== Vitis vinifera VIT_00s0323g00080 Elongation factor G, chloroplastic ==

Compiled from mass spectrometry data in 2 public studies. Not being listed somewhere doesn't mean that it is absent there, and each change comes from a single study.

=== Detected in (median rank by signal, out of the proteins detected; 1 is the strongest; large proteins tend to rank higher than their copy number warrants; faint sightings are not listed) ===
• leaf [no. 58 of 2900 (1 study)]
• leaf (Vitis vinifera with Grapevine red blotch virus) [no. 63 of 3000 (1 study)]
• young leaf [no. 83 of 2400 (1 study)]
• young leaf (Vitis vinifera with Grapevine red blotch virus) [no. 84 of 2400 (1 study)]
• berry mesocarp [no. 700 of 1400 (1 study)]
• leaf petiole (Vitis vinifera with Grapevine red blotch virus) [no. 1500 of 4000 (1 study)]
• leaf petiole [no. 1800 of 3900 (1 study)]

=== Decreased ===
• veraison vs pre-veraison — berry mesocarp of Niagara Rosada grapevine — 2.2× (n=3)
• post-veraison vs pre-veraison — berry mesocarp of Niagara Rosada grapevine — 2.3× (n=3)